EXOG (Exo/endonuclease G), Gallus gallus

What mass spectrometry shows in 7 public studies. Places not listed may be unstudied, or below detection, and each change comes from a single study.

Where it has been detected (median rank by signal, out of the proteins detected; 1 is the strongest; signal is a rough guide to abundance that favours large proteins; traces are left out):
- brain; rank 2400 of 6300 (1 study)
- DT40 cells; rank 2300 of 5100 (2 studies, 1700 to 2800)
- chondrogenic micromass culture; rank 3200 of 5900 (1 study)
- bursa of Fabricius (Gallus gallus with Reticuloendotheliosis virus); rank 3600 of 5600 (1 study)
- liver; rank 3700 of 5300 (1 study)

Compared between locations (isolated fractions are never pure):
- migrasomes (trypsin) vs cell body [Gallus gallus embryo cells]: 1.7× higher (n=2)